PG 18:1_20:1

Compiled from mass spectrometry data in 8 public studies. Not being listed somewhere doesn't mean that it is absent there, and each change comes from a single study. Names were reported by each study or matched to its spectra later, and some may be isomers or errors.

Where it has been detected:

- liver (Mus musculus) | 2 studies
- HEK293 cells (Homo sapiens) | 1 study
- K562 cells (Homo sapiens) | 1 study
- blood plasma (Homo sapiens) | 1 study
- stool (Homo sapiens) | 1 study
- Hep3B cells (Homo sapiens) | 1 study
- adrenal gland (Mus musculus) | 1 study
- brown adipose tissue (Mus musculus) | 1 study
- ear skin (Mus musculus) | 1 study
- liver tumor (Mus musculus) | 1 study
- optic tectum (Xenopus laevis) | 1 study

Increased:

- 1000 nM methotrexate (24 h) vs vehicle, in human K562 cells: 1.9x (n=10)